IGBP1 (Uncharacterized protein), Gallus gallus [A0A3Q3ALP4]

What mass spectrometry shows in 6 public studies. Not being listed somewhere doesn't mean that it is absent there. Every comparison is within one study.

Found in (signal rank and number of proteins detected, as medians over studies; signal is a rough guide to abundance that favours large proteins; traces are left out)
- midbrain: no. 1200 of 5800 (1 study)
- brain: no. 1300 of 6300 (1 study)
- chondrogenic micromass culture: no. 2400 of 5900 (1 study)
- liver: no. 2300 of 5300 (1 study)
- DT40 cells: no. 2600 of 4100 (1 study)

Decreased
- day 15 vs day 1 of chondrogenic culture, in chondrogenic micromass cultures from chicken embryonic limb bud chondroprogenitor cells: 2.3× (n=3)
- day 6 vs day 1 of chondrogenic culture, in chondrogenic micromass cultures from chicken embryonic limb bud chondroprogenitor cells: 8.4× (n=3)

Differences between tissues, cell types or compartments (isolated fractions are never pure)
- migrasomes (collagen) vs cell body, in Gallus gallus embryo cells: 1.6× lower (n=3)
- migrasomes (trypsin) vs cell body, in Gallus gallus embryo cells: 1.8× lower (n=2)